# Chaperone protein DnaJ (dnaJ), Flavobacterium johnsoniae [A5F9S3]

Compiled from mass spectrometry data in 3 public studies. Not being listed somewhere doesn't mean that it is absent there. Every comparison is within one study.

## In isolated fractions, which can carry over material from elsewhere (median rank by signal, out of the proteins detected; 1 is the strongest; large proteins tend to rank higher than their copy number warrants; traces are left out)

cultured cells, membranes: #290 of 1700 (2 studies, 120 to 460)
cultured cells, soluble fraction: #470 of 2400 (1 study)
cultured cells, outer membrane: #460 of 1800 (1 study)